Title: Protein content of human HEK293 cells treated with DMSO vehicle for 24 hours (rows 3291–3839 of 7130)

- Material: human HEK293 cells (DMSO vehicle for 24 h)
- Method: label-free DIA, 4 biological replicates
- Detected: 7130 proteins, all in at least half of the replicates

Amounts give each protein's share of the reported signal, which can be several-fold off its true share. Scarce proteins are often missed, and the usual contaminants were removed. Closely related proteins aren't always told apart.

gene	description	amount (ppm)
KIN	DNA/RNA-binding protein KIN17	42
WDR11	WD repeat-containing protein 11	42
FAM133B/FAM133A	Protein FAM133B	42
AKT2	RAC-beta serine/threonine-protein kinase	42
VPS53	Vacuolar protein sorting-associated protein 53 homolog	42
PDCD2	Programmed cell death protein 2	42
VARS2	Valine--tRNA ligase, mitochondrial	42
INTS11	Integrator complex subunit 11	42
KLC4	Kinesin light chain 4	42
RRP15	RRP15-like protein	42
GOLGA4	Golgin subfamily A member 4	42
MTMR1	Phosphatidylinositol-3-phosphate phosphatase MTMR1	42
SMAP2	Stromal membrane-associated protein 2	42
POLR1A	DNA-directed RNA polymerase I subunit RPA1	42
NDRG2	Protein NDRG2	42
HNRNPLL	Heterogeneous nuclear ribonucleoprotein L-like	42
POLE4	DNA polymerase epsilon subunit 4	42
HINT3	Adenosine 5'-monophosphoramidase HINT3	42
GEMIN6	Gem-associated protein 6	42
ACAD11	Acyl-CoA dehydrogenase family member 11	42
RPUSD2	Pseudouridylate synthase RPUSD2	42
AIF1L	Allograft inflammatory factor 1-like	42
COQ3	Ubiquinone biosynthesis O-methyltransferase, mitochondrial	42
POLRMT	DNA-directed RNA polymerase, mitochondrial	42
SRXN1	Sulfiredoxin-1	42
RUFY1	RUN and FYVE domain-containing protein 1	42
GPATCH11	G patch domain-containing protein 11	42
SCYL2	SCY1-like protein 2	42
NME7	Nucleoside diphosphate kinase homolog 7	42
KAT7	Histone acetyltransferase KAT7	42
PEX5	Peroxisomal targeting signal 1 receptor	42
ZC3HC1	Zinc finger C3HC-type protein 1	42
THG1L	Probable tRNA(His) guanylyltransferase	42
MOB2	MOB kinase activator 2	42
GRK6	G protein-coupled receptor kinase 6	42
RFC1	Replication factor C subunit 1	42
ZFAND1	AN1-type zinc finger protein 1	42
PXK	PX domain-containing protein kinase-like protein	42
TOM1	Target of Myb1 membrane trafficking protein	42
POLB	DNA polymerase beta	42
HEATR6	HEAT repeat-containing protein 6	42
PCF11	Pre-mRNA cleavage complex 2 protein Pcf11	42
ABHD12	Lysophosphatidylserine lipase ABHD12	42
PRKCD	Protein kinase C delta type	42
HACD2	Very-long-chain (3R)-3-hydroxyacyl-CoA dehydratase 2	42
SLC25A25	Mitochondrial adenyl nucleotide antiporter SLC25A25	42
NADK2	NAD kinase 2, mitochondrial	42
CCZ1/CCZ1B	Vacuolar fusion protein CCZ1 homolog	42
EXOC8	Exocyst complex component 8	42
PPIL2	RING-type E3 ubiquitin-protein ligase PPIL2	42
PPP4R2	Serine/threonine-protein phosphatase 4 regulatory subunit 2	42
ANKRD54	Ankyrin repeat domain-containing protein 54	42
ACSF3	Malonate--CoA ligase ACSF3, mitochondrial	41
ACOX1	Peroxisomal acyl-coenzyme A oxidase 1	41
QRICH1	Transcriptional regulator QRICH1	41
NRAS	GTPase NRas	41
METTL13	eEF1A lysine and N-terminal methyltransferase	41
NDUFA7	NADH dehydrogenase [ubiquinone] 1 alpha subcomplex subunit 7	41
ASMTL	Probable bifunctional dTTP/UTP pyrophosphatase/methyltransferase protein	41
DCTN6	Dynactin subunit 6	41
YY2	Transcription factor YY2	41
SCAMP4	Secretory carrier-associated membrane protein 4	41
SLC35F6	Solute carrier family 35 member F6	41
PHKA1	Phosphorylase b kinase regulatory subunit alpha, skeletal muscle isoform	41
CWC27	Spliceosome-associated protein CWC27 homolog	41
HLCS	Biotin--protein ligase	41
NOA1	Nitric oxide-associated protein 1	41
NCBP3	Nuclear cap-binding protein subunit 3	41
CENPH	Centromere protein H	41
RAB11FIP1	Rab11 family-interacting protein 1	41
WASHC2A/WASHC2C	WASH complex subunit 2A	41
GAA	Lysosomal alpha-glucosidase	41
YAP1	Transcriptional coactivator YAP1	41
PI4KB	Phosphatidylinositol 4-kinase beta	41
ACOT9	Acyl-coenzyme A thioesterase 9, mitochondrial	41
PGGT1B	Geranylgeranyl transferase type-1 subunit beta	41
UTP25	U3 small nucleolar RNA-associated protein 25 homolog	41
ACTR10	Actin-related protein 10	41
NBN	Nibrin	41
FRG1	Protein FRG1	41
SZRD1	SUZ RNA-binding domain-containing	41
CHP1	Calcineurin B homologous protein 1	41
RBBP6	E3 ubiquitin-protein ligase RBBP6	41
SMPD4	Sphingomyelin phosphodiesterase 4	41
FKBP7	Peptidyl-prolyl cis-trans isomerase FKBP7	41
MDP1	Magnesium-dependent phosphatase 1	41
NQO2	Ribosyldihydronicotinamide dehydrogenase [quinone]	41
MED18	Mediator of RNA polymerase II transcription subunit 18	41
MRPL43	Large ribosomal subunit protein mL43	41
REEP4	Receptor expression-enhancing protein 4	41
POGLUT2	Protein O-glucosyltransferase 2	41
SLC35E1	Solute carrier family 35 member E1	41
COQ9	Ubiquinone biosynthesis protein COQ9, mitochondrial	41
ERMP1	Endoplasmic reticulum metallopeptidase 1	41
NDUFB7	NADH dehydrogenase [ubiquinone] 1 beta subcomplex subunit 7	41
NUDT2	Bis(5'-nucleosyl)-tetraphosphatase [asymmetrical]	41
TRMT61B	tRNA (adenine(58)-N(1))-methyltransferase, mitochondrial	41
SUN2	SUN domain-containing protein 2	41
EIF2D	Eukaryotic translation initiation factor 2D	40
NR2F6	Nuclear receptor subfamily 2 group F member 6	40
SMYD3	Histone-lysine N-methyltransferase SMYD3	40
GFM2	Ribosome-releasing factor 2, mitochondrial	40
MRPL18	Large ribosomal subunit protein uL18m	40
CD276	CD276 antigen	40
EXOC1	Exocyst complex component 1	40
RPP40	Ribonuclease P protein subunit p40	40
MYO9B	Unconventional myosin-IXb	40
ABRAXAS2	BRISC complex subunit Abraxas 2	40
GAMT	Guanidinoacetate N-methyltransferase	40
TRMU	Mitochondrial tRNA-specific 2-thiouridylase 1	40
CBL	E3 ubiquitin-protein ligase CBL	40
TIMM22	Mitochondrial import inner membrane translocase subunit Tim22	40
SEC24A	Protein transport protein Sec24A	40
C2orf76	UPF0538 protein C2orf76	40
BTAF1	TATA-binding protein-associated factor 172	40
ANKLE2	Ankyrin repeat and LEM domain-containing protein 2	40
CHD1/CHD6/CHD2/…	Chromodomain-helicase-DNA-binding protein 1	40
NIBAN2	Protein Niban 2	40
MRFAP1	MORF4 family-associated protein 1	40
GSTA4	Glutathione S-transferase A4	40
GSTZ1	Maleylacetoacetate isomerase	40
ASB6	Ankyrin repeat and SOCS box protein 6	40
EMC10	ER membrane protein complex subunit 10	40
CDK7	Cyclin-dependent kinase 7	40
MRPL34	Large ribosomal subunit protein bL34m	40
IKBKG	NF-kappa-B essential modulator	40
ACOT8	Acyl-coenzyme A thioesterase 8	40
ABI1	Abl interactor 1	40
GRIPAP1	GRIP1-associated protein 1	40
SUMO3	Small ubiquitin-related modifier 3	40
PMF1	Polyamine-modulated factor 1	40
CCNH	Cyclin-H	40
MRPL28	Large ribosomal subunit protein bL28m	40
ACP2	Lysosomal acid phosphatase	40
PTGFRN	Prostaglandin F2 receptor negative regulator	40
POLR3D	DNA-directed RNA polymerase III subunit RPC4	40
MMS22L	Protein MMS22-like	40
XRCC1	DNA repair protein XRCC1	40
NOL6	Nucleolar protein 6	40
IMPACT	Protein IMPACT	40
ANKHD1	Ankyrin repeat and KH domain-containing protein 1	40
RAD18	E3 ubiquitin-protein ligase RAD18	40
CHEK1	Serine/threonine-protein kinase Chk1	40
BPHL	Serine hydrolase BPHL	39
LRRFIP2	Leucine-rich repeat flightless-interacting protein 2	39
FUCA2	Plasma alpha-L-fucosidase	39
SUSD5	Sushi domain-containing protein 5	39
PARVB	Beta-parvin	39
POGK	Pogo transposable element with KRAB domain	39
MRPL44	Large ribosomal subunit protein mL44	39
MRPS12	Small ribosomal subunit protein uS12m	39
GCFC2	Intron Large complex component GCFC2	39
CNNM3	Metal transporter CNNM3	39
RABGAP1	Rab GTPase-activating protein 1	39
RRAGC	Ras-related GTP-binding protein C	39
URB1	Nucleolar pre-ribosomal-associated protein 1	39
SERPINB9	Serpin B9	39
CDC42BPB	Serine/threonine-protein kinase MRCK beta	39
THOC7	THO complex subunit 7	39
NOL11	Nucleolar protein 11	39
PPP4R1	Serine/threonine-protein phosphatase 4 regulatory subunit 1	39
GNPAT	Dihydroxyacetone phosphate acyltransferase	39
GRK3/GRK2	G protein-coupled receptor kinase 3	39
MRPL49	Large ribosomal subunit protein mL49	39
CUSTOS	Protein CUSTOS	39
PUM2	Pumilio homolog 2	39
NADSYN1	Glutamine-dependent NAD(+) synthetase	39
PFKFB3	6-phosphofructo-2-kinase/fructose-2,6-bisphosphatase 3	39
CEBPZOS	Protein CEBPZOS	39
NECTIN2	Nectin-2	39
PRTFDC1	Phosphoribosyltransferase domain-containing protein 1	39
GNL2	Nucleolar GTP-binding protein 2	39
SLBP	Histone RNA hairpin-binding protein	39
NSUN5	28S rRNA (cytosine-C(5))-methyltransferase	39
NOP56	Nucleolar protein 56	39
FHOD1	FH1/FH2 domain-containing protein 1	39
DIS3L2	DIS3-like exonuclease 2	39
FANCA	Fanconi anemia group A protein	39
DDX31	ATP-dependent DNA helicase DDX31	39
GET1	Guided entry of tail-anchored proteins factor 1	39
TIA1	Cytotoxic granule associated RNA binding protein TIA1	39
PTER	N-acetyltaurine hydrolase	39
POU2F3/POU2F1	POU domain, class 2, transcription factor 3	39
ERCC2	General transcription and DNA repair factor IIH helicase subunit XPD	39
CRYGD	Gamma-crystallin D	39
SEPHS2	Selenide, water dikinase 2	39
WDR45B	WD repeat domain phosphoinositide-interacting protein 3	39
CHD1L	Chromodomain-helicase-DNA-binding protein 1-like	39
FNBP4	Formin-binding protein 4	39
ORC3	Origin recognition complex subunit 3	39
ELP5	Elongator complex protein 5	39
DPF2	Zinc finger protein ubi-d4	39
MORC2	ATPase MORC2	39
PWP1	Periodic tryptophan protein 1 homolog	39
RABEP1	Rab GTPase-binding effector protein 1	39
NAT14	Probable N-acetyltransferase 14	39
TRAF2	TNF receptor-associated factor 2	39
NSMCE3	Non-structural maintenance of chromosomes element 3 homolog	39
ZNG1B/ZNG1F/ZNG1A/…	Zinc-regulated GTPase metalloprotein activator 1B	39
KLHL11	Kelch-like protein 11	39
NOP10	H/ACA ribonucleoprotein complex subunit 3	39
PRKRA	Interferon-inducible double-stranded RNA-dependent protein kinase activator A	39
YIPF3	Protein YIPF3	39
WASF2	Actin-binding protein WASF2	39
PPIC	Peptidyl-prolyl cis-trans isomerase C	39
TMSB10	Thymosin beta-10	39
CCDC97	Coiled-coil domain-containing protein 97	39
MKNK1	MAP kinase-interacting serine/threonine-protein kinase 1	39
RABAC1	Prenylated Rab acceptor protein 1	39
PHKG2	Phosphorylase b kinase gamma catalytic chain, liver/testis isoform	39
PML	Protein PML	39
BID	BH3-interacting domain death agonist	39
KIF1C	Kinesin-like protein KIF1C	38
CCDC8	Coiled-coil domain-containing protein 8	38
CLSPN	Claspin	38
NUDT12	NAD-capped RNA hydrolase NUDT12	38
NOL12	Nucleolar protein 12	38
OPA3	Optic atrophy 3 protein	38
PDPR	Pyruvate dehydrogenase phosphatase regulatory subunit, mitochondrial	38
GTPBP2	GTP-binding protein 2	38
MFSD1	Lysosomal dipeptide transporter MFSD1	38
PLD6	Mitochondrial cardiolipin hydrolase	38
KHDRBS3	KH domain-containing, RNA-binding, signal transduction-associated protein 3	38
NCAPH2	Condensin-2 complex subunit H2	38
PAXX	Protein PAXX	38
RNF220	E3 ubiquitin-protein ligase RNF220	38
SETD1A	Histone-lysine N-methyltransferase SETD1A	38
MRPL58	Large ribosomal subunit protein mL62	38
POLR3A	DNA-directed RNA polymerase III subunit RPC1	38
SLC39A10	Zinc transporter ZIP10	38
PDCL	Phosducin-like protein	38
ALDH1L2	Mitochondrial 10-formyltetrahydrofolate dehydrogenase	38
NELFE	Negative elongation factor E	38
MNAT1	CDK-activating kinase assembly factor MAT1	38
METTL2A	tRNA N(3)-cytidine methyltransferase METTL2A	38
SNAP47	Synaptosomal-associated protein 47	38
DSCC1	Sister chromatid cohesion protein DCC1	38
IGF2R	Cation-independent mannose-6-phosphate receptor	38
TOR1A	Torsin-1A	38
CENPC	Centromere protein C	38
STK39	STE20/SPS1-related proline-alanine-rich protein kinase	38
DDX56	Probable ATP-dependent RNA helicase DDX56	38
TMTC3	Protein O-mannosyl-transferase TMTC3	38
ADGB	Androglobin	38
DYNC2H1	Cytoplasmic dynein 2 heavy chain 1	38
DPH2	2-(3-amino-3-carboxypropyl)histidine synthase subunit 2	38
UBE4A	Ubiquitin conjugation factor E4 A	38
PRPF18	Pre-mRNA-splicing factor 18	38
SCAF8	SR-related and CTD-associated factor 8	38
TSPYL1	Testis-specific Y-encoded-like protein 1	38
MTG1	Mitochondrial ribosome-associated GTPase 1	38
AMPH	Amphiphysin	38
JUP	Junction plakoglobin	38
MVK	Mevalonate kinase	38
TDRD7	Tudor domain-containing protein 7	38
CENPM	Centromere protein M	38
RALBP1	RalA-binding protein 1	38
TMEM263	Transmembrane protein 263	38
PDRG1	p53 and DNA damage-regulated protein 1	38
MIER1	Mesoderm induction early response protein 1	37
ISCA2	Iron-sulfur cluster assembly 2 homolog, mitochondrial	37
AFG2A	ATPase family gene 2 protein homolog A	37
NUFIP2	FMR1-interacting protein NUFIP2	37
ASDURF	ASNSD1 upstream open reading frame protein	37
MRPL51	Large ribosomal subunit protein mL51	37
PARN	Poly(A)-specific ribonuclease PARN	37
CEP135	Centrosomal protein of 135 kDa	37
CDK6	Cyclin-dependent kinase 6	37
DDX10	Probable ATP-dependent RNA helicase DDX10	37
RAD1	Cell cycle checkpoint protein RAD1	37
KAT8	Histone acetyltransferase KAT8	37
ATP6V0D1	V-type proton ATPase subunit d 1	37
TIMM10	Mitochondrial import inner membrane translocase subunit Tim10	37
STARD7	StAR-related lipid transfer protein 7, mitochondrial	37
MSH3	DNA mismatch repair protein Msh3	37
BSDC1	BSD domain-containing protein 1	37
SUOX	Sulfite oxidase, mitochondrial	37
DNAAF10	Dynein axonemal assembly factor 10	37
GPATCH4	G patch domain-containing protein 4	37
CDK16	Cyclin-dependent kinase 16	37
MRPL47	Large ribosomal subunit protein uL29m	37
PRRC2B	Protein PRRC2B	37
HAUS5	HAUS augmin-like complex subunit 5	37
INTS13	Integrator complex subunit 13	37
CENPF	Centromere protein F	37
MED15	Mediator of RNA polymerase II transcription subunit 15	37
ATG9A	Autophagy-related protein 9A	37
TOLLIP	Toll-interacting protein	37
THTPA	Thiamine-triphosphatase	37
MAP3K7	Mitogen-activated protein kinase kinase kinase 7	37
PIK3R4	Phosphoinositide 3-kinase regulatory subunit 4	37
TIMM21	Mitochondrial import inner membrane translocase subunit Tim21	37
STXBP1	Syntaxin-binding protein 1	37
NUMB	Protein numb homolog	37
UBE2F	NEDD8-conjugating enzyme UBE2F	37
KATNA1	Katanin p60 ATPase-containing subunit A1	37
MICOS10	MICOS complex subunit MIC10	37
OSTC	Oligosaccharyltransferase complex subunit OSTC	37
PIGS	GPI-anchor transamidase component PIGS	37
SIRT1	NAD-dependent protein deacetylase sirtuin-1	37
FADS2	Acyl-CoA 6-desaturase	37
RLIG1	RNA ligase 1	37
CRABP2	Cellular retinoic acid-binding protein 2	37
SPRYD7	SPRY domain-containing protein 7	37
DLG1	Disks large homolog 1	37
PPP6R1	Serine/threonine-protein phosphatase 6 regulatory subunit 1	37
APP	Amyloid-beta precursor protein	37
DHX8	ATP-dependent RNA helicase DHX8	37
ATP1A3	Sodium/potassium-transporting ATPase subunit alpha-3	37
NCEH1	Neutral cholesterol ester hydrolase 1	37
MT-ND1	NADH-ubiquinone oxidoreductase chain 1	37
ARID3A	AT-rich interactive domain-containing protein 3A	37
CEP41	Centrosomal protein of 41 kDa	37
GTF2H2C/GTF2H2	General transcription factor IIH subunit 2-like protein	37
CTCFL/CTCF	Transcriptional repressor CTCFL	37
TMEM161A	Transmembrane protein 161A	37
DNASE2	Deoxyribonuclease-2-alpha	37
MFN2	Mitofusin-2	37
SARM1	NAD(+) hydrolase SARM1	37
MRPS18A	Large ribosomal subunit protein mL66	37
EHMT2	Histone-lysine N-methyltransferase EHMT2	37
RSF1	Remodeling and spacing factor 1	37
LDB1	LIM domain-binding protein 1	37
COG5	Conserved oligomeric Golgi complex subunit 5	37
MTRR	Methionine synthase reductase	37
DICER1	Endoribonuclease Dicer	37
HMGN3	High mobility group nucleosome-binding domain-containing protein 3	37
PRUNE1	Exopolyphosphatase PRUNE1	36
ACY1	Aminoacylase-1	36
DCAF8	DDB1- and CUL4-associated factor 8	36
PUDP	Pseudouridine-5'-phosphatase	36
POLG2	DNA polymerase subunit gamma-2	36
NSMCE4A	Non-structural maintenance of chromosomes element 4 homolog A	36
CAMK1	Calcium/calmodulin-dependent protein kinase type 1	36
RWDD4	RWD domain-containing protein 4	36
DNAJB12	DnaJ homolog subfamily B member 12	36
CNRIP1	CB1 cannabinoid receptor-interacting protein 1	36
INPP5F	Phosphatidylinositide phosphatase SAC2	36
MRPS25	Small ribosomal subunit protein mS25	36
HMMR	Hyaluronan mediated motility receptor	36
NAA30	N-alpha-acetyltransferase 30	36
KIF16B	Kinesin-like protein KIF16B	36
DOHH	Deoxyhypusine hydroxylase	36
MRPL48	Large ribosomal subunit protein mL48	36
HOXA10	Homeobox protein Hox-A10	36
DSG2	Desmoglein-2	36
TMEM205	Transmembrane protein 205	36
ATRX	Transcriptional regulator ATRX	36
BAIAP2L1	BAR/IMD domain-containing adapter protein 2-like 1	36
BOD1	Biorientation of chromosomes in cell division protein 1	36
AP3M2	AP-3 complex subunit mu-2	36
TAF6L	TAF6-like RNA polymerase II p300/CBP-associated factor-associated factor 65 kDa subunit 6L	36
SOAT1	Sterol O-acyltransferase 1	36
FAM168A	Protein FAM168A	36
DHX33	ATP-dependent RNA helicase DHX33	36
GUK1	Guanylate kinase	36
DNAJC17	DnaJ homolog subfamily C member 17	36
THOC1	THO complex subunit 1	36
GADD45GIP1	Large ribosomal subunit protein mL64	36
TRABD	TraB domain-containing protein	36
GOLM1	Golgi membrane protein 1	36
KCTD5	BTB/POZ domain-containing protein KCTD5	36
SLC39A14	Metal cation symporter ZIP14	36
TBC1D23	TBC1 domain family member 23	36
PPT2	Lysosomal thioesterase PPT2	36
NDUFA12	NADH dehydrogenase [ubiquinone] 1 alpha subcomplex subunit 12	36
TMEM177	Transmembrane protein 177	36
EPN1	Epsin-1	36
CNOT9	CCR4-NOT transcription complex subunit 9	36
GEMIN2	Gem-associated protein 2	36
SLC5A6	Sodium-dependent multivitamin transporter	36
CLP1	Polyribonucleotide 5'-hydroxyl-kinase Clp1	36
ATPAF2	ATP synthase mitochondrial F1 complex assembly factor 2	36
CBX8	Chromobox protein homolog 8	36
WDR4	tRNA (guanine-N(7)-)-methyltransferase non-catalytic subunit WDR4	36
SEC24D	Protein transport protein Sec24D	36
ZMYM4	Zinc finger MYM-type protein 4	36
PRCP	Lysosomal Pro-X carboxypeptidase	36
USP25	Ubiquitin carboxyl-terminal hydrolase 25	36
TRIM65	E3 ubiquitin-protein ligase TRIM65	36
RFK	Riboflavin kinase	36
VPS16	Vacuolar protein sorting-associated protein 16 homolog	35
ZNF622	Cytoplasmic 60S subunit biogenesis factor ZNF622	35
TSSC4	U5 small nuclear ribonucleoprotein TSSC4	35
MGST1	Microsomal glutathione S-transferase 1	35
LMAN2L	VIP36-like protein	35
INTS1	Integrator complex subunit 1	35
PHKA2	Phosphorylase b kinase regulatory subunit alpha, liver isoform	35
RADX	RPA-related protein RADX	35
PAK1IP1	p21-activated protein kinase-interacting protein 1	35
LPCAT3	Lysophospholipid acyltransferase 5	35
ASCC2	Activating signal cointegrator 1 complex subunit 2	35
FASTKD1	FAST kinase domain-containing protein 1, mitochondrial	35
UTP18	U3 small nucleolar RNA-associated protein 18 homolog	35
ARFGAP3	ADP-ribosylation factor GTPase-activating protein 3	35
ANK3	Ankyrin-3	35
FASTKD2	FAST kinase domain-containing protein 2, mitochondrial	35
JMY	Junction-mediating and -regulatory protein	35
YIPF5	Protein YIPF5	35
CHML	Rab proteins geranylgeranyltransferase component A 2	35
NBEA	Neurobeachin	35
WTAP	Pre-mRNA-splicing regulator WTAP	35
SRCAP	Helicase SRCAP	35
PTPN13	Tyrosine-protein phosphatase non-receptor type 13	35
CDC20	Cell division cycle protein 20 homolog	35
MALSU1	Mitochondrial assembly of ribosomal large subunit protein 1	35
INTS8	Integrator complex subunit 8	35
KDSR	3-ketodihydrosphingosine reductase	35
SNUPN	Snurportin-1	35
URM1	Ubiquitin-related modifier 1	35
DNAJC1	DnaJ homolog subfamily C member 1	35
PSEN2	Presenilin-2	35
FKBP15	FK506-binding protein 15	35
ISY1	Pre-mRNA-splicing factor ISY1 homolog	35
UTP3	Something about silencing protein 10	35
ARAP2/TMPRSS11D	Arf-GAP with Rho-GAP domain, ANK repeat and PH domain-containing protein 2	35
TAF2	Transcription initiation factor TFIID subunit 2	35
PAK4/PAK5	Serine/threonine-protein kinase PAK 4	35
RBM5	RNA-binding protein 5	35
ALG13	UDP-N-acetylglucosamine transferase subunit ALG13	35
USP47	Ubiquitin carboxyl-terminal hydrolase 47	35
RINT1	RAD50-interacting protein 1	35
RIOK1	Serine/threonine-protein kinase RIO1	35
SMAD4	Mothers against decapentaplegic homolog 4	35
KATNB1	Katanin p80 WD40 repeat-containing subunit B1	35
LAMTOR2	Ragulator complex protein LAMTOR2	35
RAB12	Ras-related protein Rab-12	35
DPYSL4	Dihydropyrimidinase-related protein 4	35
SH3BGRL2	SH3 domain-binding glutamic acid-rich-like protein 2	35
MRPL15	Large ribosomal subunit protein uL15m	35
ZBTB33	Transcriptional regulator Kaiso	35
CEP55	Centrosomal protein of 55 kDa	35
TOE1	Target of EGR1 protein 1	35
QPRT	Nicotinate-nucleotide pyrophosphorylase [carboxylating]	35
RING1	E3 ubiquitin-protein ligase RING1	35
CEP43	Centrosomal protein 43	35
SMARCD1	SWI/SNF-related matrix-associated actin-dependent regulator of chromatin subfamily D member 1	35
CLYBL	Citramalyl-CoA lyase, mitochondrial	35
POLR2K	DNA-directed RNA polymerases I, II, and III subunit RPABC4	35
SLC19A1	Reduced folate transporter	35
SERINC1	Serine incorporator 1	35
MICU1	Calcium uptake protein 1, mitochondrial	35
TMEM209	Transmembrane protein 209	35
CLIP1	CAP-Gly domain-containing linker protein 1	35
DIAPH3	Protein diaphanous homolog 3	35
KDM2A	Lysine-specific demethylase 2A	35
VPS52	Vacuolar protein sorting-associated protein 52 homolog	34
CROT	Peroxisomal carnitine O-octanoyltransferase	34
ATP6V1F	V-type proton ATPase subunit F	34
CHDH	Choline dehydrogenase, mitochondrial	34
PHKB	Phosphorylase b kinase regulatory subunit beta	34
SLC25A33	Solute carrier family 25 member 33	34
CHMP7	Charged multivesicular body protein 7	34
SLC25A20	Mitochondrial carnitine/acylcarnitine carrier protein	34
PRKAA1	5'-AMP-activated protein kinase catalytic subunit alpha-1	34
POP7	Ribonuclease P protein subunit p20	34
ASNSD1	Asparagine synthetase domain-containing protein 1	34
OSBPL3	Oxysterol-binding protein-related protein 3	34
TJP1	Tight junction protein 1	34
KIF3A	Kinesin-like protein KIF3A	34
CHUK	Inhibitor of nuclear factor kappa-B kinase subunit alpha	34
DBT	Lipoamide acyltransferase component of branched-chain alpha-keto acid dehydrogenase complex, mitochondrial	34
OIP5	Protein Mis18-beta	34
MRPL38	Large ribosomal subunit protein mL38	34
PTBP3	Polypyrimidine tract-binding protein 3	34
MRPS17	Small ribosomal subunit protein uS17m	34
DPH1	2-(3-amino-3-carboxypropyl)histidine synthase subunit 1	34
HSCB	Iron-sulfur cluster co-chaperone protein HscB	34
GPAA1	GPI-anchor transamidase component GPAA1	34
POLE	DNA polymerase epsilon catalytic subunit A	34
PIK3C2A	Phosphatidylinositol 4-phosphate 3-kinase C2 domain-containing subunit alpha	34
CHAMP1	Chromosome alignment-maintaining phosphoprotein 1	34
GTPBP10	GTP-binding protein 10	34
MZT2B	Mitotic-spindle organizing protein 2B	34
PARVA	Alpha-parvin	34
TRIM4	E3 ubiquitin-protein ligase TRIM4	34
GDAP1	Ganglioside-induced differentiation-associated protein 1	34
MPHOSPH6	M-phase phosphoprotein 6	34
XAB2	Pre-mRNA-splicing factor SYF1	34
INTS5	Integrator complex subunit 5	34
RTL8C/RTL8B/RTL8A	Retrotransposon Gag-like protein 8C	34
GLRX	Glutaredoxin-1	34
CHD8	Chromodomain-helicase-DNA-binding protein 8	34
ERC1	ELKS/Rab6-interacting/CAST family member 1	34
POLR3H	DNA-directed RNA polymerase III subunit RPC8	34
PPIP5K2/PPIP5K1	Inositol hexakisphosphate and diphosphoinositol-pentakisphosphate kinase 2	34
NDC80	Kinetochore protein NDC80 homolog	34
MRPL27	Large ribosomal subunit protein bL27m	34
ABCF3	ATP-binding cassette sub-family F member 3	34
GTF2E2	Transcription initiation factor IIE subunit beta	34
MRPL54	Large ribosomal subunit protein mL54	34
ADAM10	Disintegrin and metalloproteinase domain-containing protein 10	34
EIF4G3	Eukaryotic translation initiation factor 4 gamma 3	34
SNX18	Sorting nexin-18	34
H1-5	Histone H1.5	34
METTL15	12S rRNA N(4)-cytidine methyltransferase METTL15	34
ATR	Serine/threonine-protein kinase ATR	34
PTPN23	Tyrosine-protein phosphatase non-receptor type 23	34
MON2	Protein MON2 homolog	34
VPS26B	Vacuolar protein sorting-associated protein 26B	34
ADAM9	Disintegrin and metalloproteinase domain-containing protein 9	34
AMZ2	Archaemetzincin-2	34
DNAJB4	DnaJ homolog subfamily B member 4	34
ARID1A	AT-rich interactive domain-containing protein 1A	34
WDR13	WD repeat-containing protein 13	34
EXD2	Exonuclease 3'-5' domain-containing protein 2	34
WASHC1/WASH2P/WASH3P	WASH complex subunit 1	33
SERPINB1	Leukocyte elastase inhibitor	33
UBE2B	Ubiquitin-conjugating enzyme E2 B	33
COG7	Conserved oligomeric Golgi complex subunit 7	33
EXOG	Nuclease EXOG, mitochondrial	33
MIEN1	Migration and invasion enhancer 1	33
MAN1B1	Endoplasmic reticulum mannosyl-oligosaccharide 1,2-alpha-mannosidase	33
MRPL10	Large ribosomal subunit protein uL10m	33
XXYLT1	Xyloside xylosyltransferase 1	33
ZC3H4	Zinc finger CCCH domain-containing protein 4	33
LRIG2/LRIG3	Leucine-rich repeats and immunoglobulin-like domains protein 2	33
DPM3	Dolichol-phosphate mannosyltransferase subunit 3	33
ACTG2	Actin, gamma-enteric smooth muscle	33
KIAA0930	Uncharacterized protein KIAA0930	33
H2BC19P/H2BC11/H2BC20P/…	Putative histone H2B type 2-D	33
CNOT4	CCR4-NOT transcription complex subunit 4	33
AMMECR1/AMMECR1L	Nuclear protein AMMECR1	33
PTK2	Focal adhesion kinase 1	33
SORBS1	Sorbin and SH3 domain-containing protein 1	33
SSBP3/SSBP2/SSBP4	Single-stranded DNA-binding protein 3	33
COG8	Conserved oligomeric Golgi complex subunit 8	33
KCTD3	BTB/POZ domain-containing protein KCTD3	33
ARHGAP8	Rho GTPase-activating protein 8	33
CTDSPL2	CTD small phosphatase-like protein 2	33
BRCC3	Lys-63-specific deubiquitinase BRCC36	33
STK38	Serine/threonine-protein kinase 38	33
EXTL2	Exostosin-like 2	33
EHMT1	Histone-lysine N-methyltransferase EHMT1	33
INTS10	Integrator complex subunit 10	33
NISCH	Nischarin	33
HSD17B7	3-keto-steroid reductase/17-beta-hydroxysteroid dehydrogenase 7	33
HGH1	Protein HGH1 homolog	33
DDAH2	Putative hydrolase DDAH2	33
DPAGT1	UDP-N-acetylglucosamine--dolichyl-phosphate N-acetylglucosaminephosphotransferase	33
COX11	Cytochrome c oxidase assembly protein COX11, mitochondrial	33
ATRAID	All-trans retinoic acid-induced differentiation factor	33
FOXC1	Forkhead box protein C1	33
REL	Proto-oncogene c-Rel	33
DUS1L	tRNA-dihydrouridine(16/17) synthase [NAD(P)(+)]-like	33
VPS51	Vacuolar protein sorting-associated protein 51 homolog	33
ARHGAP21	Rho GTPase-activating protein 21	33
USP19	Ubiquitin carboxyl-terminal hydrolase 19	33
RTF2	Replication termination factor 2	33